BPIFA2 (BPI fold containing family A member 2) in Macaca mulatta

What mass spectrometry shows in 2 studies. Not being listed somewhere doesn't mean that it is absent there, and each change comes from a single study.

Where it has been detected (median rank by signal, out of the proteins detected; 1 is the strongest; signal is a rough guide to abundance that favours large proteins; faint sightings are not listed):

• seminal plasma [no. 530 of 1600 (1 study)]

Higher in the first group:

• albumin-depleted amniotic fluid from pregnant rhesus macaques; gestation day 110 vs day 85: 3.1x (n=7)
• albumin-depleted amniotic fluid from pregnant rhesus macaques; gestation day 135 vs day 85: 3.6x (n=7)